**Gm49804 (Small ribosomal subunit protein eS10), Mus musculus**

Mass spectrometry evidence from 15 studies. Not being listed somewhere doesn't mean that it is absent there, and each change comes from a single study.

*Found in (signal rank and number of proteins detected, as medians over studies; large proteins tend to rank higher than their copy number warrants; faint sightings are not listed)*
- bEnd.3 cells: no. 320 of 5600 (1 study)
- Pfa1 cells: no. 410 of 4100 (1 study)
- Ba/F3 cells: no. 400 of 2900 (1 study)
- bone marrow inflammatory monocytes: no. 650 of 6700 (1 study)
- B16 cells: no. 720 of 5600 (1 study)
- LLC cells: no. 810 of 5500 (1 study)
- liver sinusoidal endothelial cells: no. 1100 of 6500 (1 study)
- B cells: no. 830 of 3400 (1 study)
- thoracic aorta: no. 1500 of 7900 (1 study)
- quadriceps muscle: no. 1800 of 4200 (2 studies, 1100 to 2600)
- MIN6 cells: no. 5600 of 8300 (1 study)

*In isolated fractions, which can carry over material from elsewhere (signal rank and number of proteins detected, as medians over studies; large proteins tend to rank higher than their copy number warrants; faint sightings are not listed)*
- striatum, synaptosomes: no. 1700 of 7800 (1 study)
- cerebral cortex, synaptoneurosomes: no. 1800 of 8600 (1 study)

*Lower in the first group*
- cerebellum of adult mice; insulin glargine vs vehicle, in Atm knockout: 3.8x (n=3)
- oocytes isolated from mouse ovaries; postnatal day 15 vs day 10: 1.6x (n=6)